**Chlorocebus sabaeus A0A0D9SBZ2 (Mitochondrial import inner membrane translocase subunit TIM17)**

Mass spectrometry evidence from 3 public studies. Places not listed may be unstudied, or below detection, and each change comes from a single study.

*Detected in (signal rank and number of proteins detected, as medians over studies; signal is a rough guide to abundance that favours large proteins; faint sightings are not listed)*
- COS-7 cells | rank 3500 of 7900 (1 study)
- Vero E6 cells (Chlorocebus sabaeus with Severe acute respiratory syndrome coronavirus 2) | rank 2600 of 4300 (1 study)
- Vero E6 cells | rank 3900 of 6100 (1 study)

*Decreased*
- SARS-CoV-2 infection (24 h) vs mock, in Vero E6 African green monkey kidney cells: 2.2× (n=3)